Title: Rock2 – Rho-associated protein kinase 2 in Mus musculus (entries 1 to 200 of 400)

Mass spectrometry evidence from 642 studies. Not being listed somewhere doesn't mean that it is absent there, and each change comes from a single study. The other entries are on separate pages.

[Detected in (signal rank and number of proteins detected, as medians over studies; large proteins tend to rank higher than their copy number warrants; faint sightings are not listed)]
* MH22a cells | no. 40 of 6300 (1 study)
* cortical astrocytes | no. 100 of 6500 (1 study)
* LLC cells | no. 130 of 5500 (1 study)
* CLU177 cells | no. 110 of 4100 (1 study)
* B16-F10 cells | no. 160 of 7400 (1 study)
* spinal cord neural stem cells | no. 180 of 5400 (1 study)
* B16 cells | no. 210 of 5600 (1 study)
* cardiac endothelial cells | no. 130 of 2100 (1 study)
* prefrontal cortex | no. 230 of 5600 (4 studies, 120 to 380)
* ML-1 cells | no. 280 of 7000 (1 study)
* diaphragm | no. 270 of 6100 (1 study)
* pericytes | no. 250 of 5000 (1 study)
* NSC-34 cells | no. 380 of 6300 (1 study)
* E0771 cells | no. 380 of 6000 (1 study)
* glomeruli | no. 490 of 9700 (1 study)
* lung fibroblasts | no. 440 of 7100 (1 study)
* lymph node T cells | no. 460 of 7000 (1 study)
* liver sinusoidal endothelial cells | no. 470 of 6500 (1 study)
* cultured hippocampal neurons | no. 410 of 4400 (1 study)
* mesangial cells | no. 380 of 3500 (1 study)
* bEnd.3 cells | no. 500 of 5300 (2 studies, 390 to 610)
* thalamus | no. 520 of 5200 (2 studies, 140 to 910)
* forebrain | no. 500 of 4700 (2 studies, 430 to 570)
* aortic arch | no. 310 of 1700 (1 study)
* skin fibroblasts | no. 560 of 5400 (1 study)
* cerebral cortex | no. 550 of 5000 (13 studies, middle half 190 to 650)
* ventral tegmental area | no. 450 of 3200 (1 study)
* corpus callosum | no. 580 of 5100 (2 studies, 510 to 640)
* kidney glomerulus | no. 800 of 8800 (1 study)
* medial prefrontal cortex | no. 420 of 2400 (1 study)
* brain | no. 580 of 4400 (44 studies, middle half 350 to 1200)
* spermatocytes | no. 740 of 7000 (1 study)
* glomerular endothelial cells | no. 560 of 4000 (1 study)
* spinal cord stem cell cultures | no. 640 of 4900 (1 study)
* activated CD4+ T cells | no. 630 of 4600 (2 studies, 520 to 730)
* midbrain | no. 680 of 5100 (1 study)
* podocytes | no. 720 of 5500 (2 studies, 560 to 870)
* hippocampus | no. 630 of 4100 (44 studies, middle half 420 to 880)
* cardiomyocytes | no. 660 of 3900 (2 studies, 590 to 730)
* N9 microglia | no. 840 of 6300 (1 study)
* C2C12 cells | no. 870 of 6100 (2 studies, 830 to 910)
* embryo head | no. 960 of 7400 (1 study)
* cortex | no. 570 of 2500 (3 studies, 170 to 1100)
* tenocytes | no. 900 of 6200 (1 study)
* heart left ventricle | no. 760 of 4200 (3 studies, 280 to 1200)
* dorsal root ganglion macrophages | no. 510 of 1900 (1 study)
* striatum | no. 820 of 4700 (11 studies, middle half 520 to 950)
* alveolar macrophages | no. 760 of 4000 (1 study)
* subcutaneous adipose tissue | no. 1200 of 8700 (1 study)
* iKras PDAC cells | no. 900 of 5100 (1 study)
* nucleus pulposus | no. 840 of 4300 (1 study)
* Purkinje cells | no. 660 of 2600 (1 study)
* thoracic aorta | no. 1200 of 7900 (1 study)
* ovary | no. 1100 of 6900 (2 studies, 1100 to 1200)
* frontal cortex | no. 910 of 4200 (3 studies, 460 to 1100)
* muscle satellite cells | no. 730 of 2700 (1 study)
* lung adenocarcinoma cells | no. 1100 of 5500 (1 study)
* nucleus accumbens | no. 630 of 1900 (3 studies, 510 to 910)
* Th2 cells | no. 1200 of 7200 (2 studies, 840 to 1600)
* primary neurons | no. 1400 of 9200 (1 study)
* TtT/GF cells | no. 660 of 2000 (1 study)
* astrocytes | no. 1300 of 6800 (2 studies, 950 to 1600)
* spermatogonia | no. 1200 of 5900 (2 studies, 1100 to 1300)
* colon epithelium (Mus musculus with Citrobacter rodentium) | no. 1200 of 6300 (1 study)
* colon epithelial cells | no. 1200 of 5800 (4 studies, 540 to 2300)
* hypothalamus | no. 1100 of 5000 (8 studies, middle half 920 to 1300)
* preosteoclasts | no. 1200 of 5600 (1 study)
* blood progenitor cells | no. 1400 of 8300 (1 study)
* bone marrow inflammatory monocytes | no. 1300 of 6700 (1 study)
* pancreatic cancer organoids | no. 1100 of 5100 (1 study)
* KPK cells | no. 970 of 3700 (1 study)
* aorta | no. 1000 of 4000 (4 studies, 320 to 1800)
* right atrium | no. 1200 of 5500 (2 studies, 910 to 1500)
* left atrium | no. 1200 of 5300 (2 studies, 820 to 1600)
* gastric epithelial cells | no. 1100 of 4400 (1 study)
* epididymal white adipose tissue | no. 1200 of 4800 (5 studies, 560 to 1700)
* NIH-3T3 cells | no. 1200 of 4900 (7 studies, 370 to 1600)
* motor cortex | no. 780 of 2100 (1 study)
* KP-1 cells | no. 1000 of 3600 (1 study)
* lung neutrophils | no. 1100 of 4000 (2 studies, 1000 to 1200)
* lung | no. 1200 of 5000 (21 studies, middle half 610 to 1500)
* peritoneal exudate cells | no. 1200 of 4700 (1 study)
* calvarial osteoblasts | no. 1200 of 4800 (1 study)
* spleen | no. 1500 of 6600 (11 studies, middle half 1000 to 2100)
* lens fiber cells | no. 880 of 2300 (1 study)
* liver endothelial cells | no. 1200 of 4100 (1 study)
* reprogrammed hepatocytes | no. 1200 of 3800 (1 study)
* leukemia stem cells | no. 1500 of 6100 (2 studies, 580 to 2300)
* hippocampal slice culture | no. 790 of 1800 (1 study)
* MIN6 cells | no. 1400 of 5600 (2 studies, 1100 to 1700)
* activated B cells | no. 1700 of 7800 (2 studies, 1400 to 2000)
* MutuDC cells | no. 1500 of 6400 (1 study)
* fibroblasts | no. 1500 of 6400 (2 studies, 290 to 2800)
* cortico-hippocampal neurons | no. 1200 of 3800 (1 study)
* olfactory bulb | no. 1300 of 4800 (2 studies, 730 to 1900)
* muscle stem cells | no. 1500 of 5900 (2 studies, 1400 to 1700)
* caudate putamen | no. 760 of 1500 (1 study)
* AML12 cells | no. 1300 of 4100 (3 studies, 680 to 1600)
* NCU10K cells | no. 1200 of 3600 (1 study)
* posterior presomitic mesoderm | no. 1700 of 7400 (1 study)
* neocortex | no. 1400 of 5100 (1 study)
* activated splenocytes | no. 1400 of 5000 (1 study)
* alveolar type 2 cells | no. 1200 of 3700 (1 study)
* hippocampal CA pyramidal cell layer | no. 1200 of 3800 (1 study)
* bone marrow | no. 1600 of 6200 (3 studies, 1300 to 3200)
* hippocampal neurons | no. 1700 of 7300 (2 studies, 1500 to 2000)
* B cells | no. 1700 of 6800 (2 studies, 720 to 2600)
* aortic root | no. 1000 of 2400 (1 study)
* reticulocytes | no. 910 of 2000 (1 study)
* bone marrow neutrophils | no. 1300 of 4000 (3 studies, 1200 to 2700)
* middle cerebral artery | no. 670 of 1100 (1 study)
* microglia | no. 1600 of 6100 (8 studies, middle half 1200 to 2200)
* anterior presomitic mesoderm | no. 1800 of 7500 (1 study)
* cortical neurons (Mus musculus with West Nile virus) | no. 1400 of 4800 (1 study)
* cortical neurons | no. 1500 of 5500 (7 studies, 140 to 3100)
* LM3 cells | no. 1600 of 5800 (1 study)
* lung tumor | no. 1500 of 5000 (2 studies, 1100 to 1900)
* neural stem cells | no. 1700 of 6500 (2 studies, 1500 to 2000)
* embryonic fibroblasts | no. 1700 of 5900 (24 studies, middle half 1200 to 1900)
* spinal cord | no. 1300 of 3500 (3 studies, 1200 to 1300)
* synovial fluid cells | no. 1200 of 3100 (1 study)
* hepatoma cells | no. 2000 of 8600 (1 study)
* superior mesenteric artery | no. 1100 of 2400 (1 study)
* colonic mucus | no. 850 of 1500 (1 study)
* cerebellum | no. 1300 of 3600 (11 studies, middle half 1000 to 1600)
* intestinal villus | no. 710 of 1000 (1 study)
* pancreatic cancer cells | no. 1900 of 7100 (1 study)
* immortalized macrophages | no. 1300 of 3400 (2 studies, 1200 to 1400)
* MPC3 cells | no. 1100 of 2500 (1 study)
* ventral mesencephalon | no. 860 of 1500 (1 study)
* proximal colon | no. 1700 of 5900 (1 study)
* distal colon | no. 1700 of 6000 (1 study)
* tendon | no. 1200 of 3000 (2 studies, 410 to 2000)
* ileum | no. 1800 of 6100 (1 study)
* cancer-associated fibroblasts | no. 1700 of 5500 (1 study)
* somites | no. 2000 of 7500 (1 study)
* forebrain excitatory neurons | no. 1500 of 4700 (1 study)
* visceral adipose tissue | no. 1800 of 6300 (2 studies, 1000 to 2600)
* heart | no. 1500 of 4100 (27 studies, middle half 1000 to 2000)
* neural retina | no. 1800 of 6200 (2 studies, 1400 to 2200)
* GT1-7 cells | no. 1400 of 3700 (1 study)
* muscle | no. 1400 of 3500 (2 studies, 980 to 1800)
* mIMCD-3 cells | no. 1700 of 5100 (2 studies, 1300 to 2000)
* bone marrow-derived macrophages | no. 1800 of 6200 (8 studies, middle half 720 to 2200)
* induced regulatory T cells | no. 1400 of 3800 (1 study)
* dentate gyrus | no. 1400 of 3800 (2 studies, 1300 to 1600)
* rectus femoris muscle | no. 1200 of 2700 (1 study)
* AML cells | no. 1800 of 5600 (1 study)
* medial forebrain bundle | no. 910 of 1500 (1 study)
* cortical GFP-negative cells | no. 1500 of 3900 (2 studies)
* lung tumor-derived cells | no. 1000 of 1800 (1 study)
* cecum | no. 1500 of 4200 (1 study)
* dentate gyrus granule cell layer | no. 1500 of 3700 (1 study)
* colon | no. 1500 of 3700 (10 studies, middle half 1200 to 2100)
* peritoneal mast cells | no. 1700 of 4700 (1 study)
* stomach | no. 2100 of 7700 (3 studies, 1800 to 2300)
* colon (Mus musculus with Citrobacter rodentium) | no. 1700 of 4700 (1 study)
* small cell lung cancer cells | no. 1900 of 5700 (1 study)
* thymus | no. 2200 of 7800 (3 studies, 2000 to 2400)
* glomerulus | no. 1600 of 4200 (5 studies, 1100 to 2100)
* spleen B cells | no. 1900 of 5900 (2 studies, 1500 to 2300)
* large intestine | no. 2100 of 7300 (1 study)
* gonadal adipose tissue | no. 2000 of 6400 (1 study)
* gonadal white adipocytes | no. 2200 of 7600 (1 study)
* Th17 cells | no. 2000 of 6000 (1 study)
* blood myeloid cells | no. 2000 of 6000 (1 study)
* intestine | no. 2000 of 6000 (4 studies, 590 to 3500)
* skin | no. 1900 of 5400 (2 studies, 1300 to 2500)
* quadriceps muscle | no. 1400 of 3100 (3 studies, 1400 to 2500)
* late 2-cell embryo | no. 1900 of 5200 (2 studies, 1600 to 2200)
* dorsal root ganglion | no. 2300 of 7900 (3 studies, 740 to 2900)
* testis | no. 2200 of 6600 (6 studies, 760 to 4500)
* spinal cord macrophages | no. 2400 of 8400 (1 study)
* sciatic nerve | no. 2100 of 6400 (5 studies, 820 to 2500)
* jejunum | no. 2000 of 5400 (3 studies, 1900 to 3100)
* cortical cultures | no. 1800 of 4200 (1 study)
* primary myoblasts | no. 1900 of 5000 (2 studies, 1300 to 2600)
* Hoxb8-derived macrophages | no. 1900 of 5100 (2 studies, 1700 to 2200)
* brain endothelial cells | no. 1800 of 4300 (5 studies, 1300 to 2600)
* right ventricle | no. 1900 of 4900 (3 studies, 960 to 2400)
* kidney medullary cells | no. 1800 of 4200 (1 study)
* late 1-cell embryo | no. 2000 of 5200 (2 studies, 1800 to 2200)
* MII oocytes | no. 2000 of 5200 (2 studies, 1800 to 2200)
* monocytic MDSCs | no. 1200 of 1900 (1 study)
* kidney (Mus musculus with Mouse kidney parvovirus) | no. 1300 of 2100 (1 study)
* cultured microglia | no. 2300 of 7000 (1 study)
* gastruloids | no. 2100 of 5500 (1 study)
* kidney | no. 2100 of 5800 (16 studies, middle half 1500 to 3100)
* mixed forebrain culture | no. 1600 of 3300 (1 study)
* small intestine | no. 2200 of 6000 (2 studies, 1900 to 2500)
* subcutaneous white adipose tissue | no. 2200 of 6100 (3 studies, 1500 to 2200)
* macrophages | no. 2100 of 5500 (2 studies, 1900 to 2300)
* cerebrospinal fluid | no. 1200 of 1800 (1 study)
* brainstem | no. 2000 of 5000 (2 studies, 1800 to 2300)
* Hepa 1-6 cells | no. 2600 of 7800 (1 study)
* brown adipose tissue | no. 2000 of 4700 (7 studies, 320 to 3100)
* pancreatic islets | no. 2500 of 7200 (4 studies, 1500 to 2900)
* circle of Willis | no. 1900 of 4000 (1 study)
* neuroblastoma tumor | no. 2700 of 8200 (2 studies, 2300 to 3200)
* head | no. 2300 of 5800 (1 study)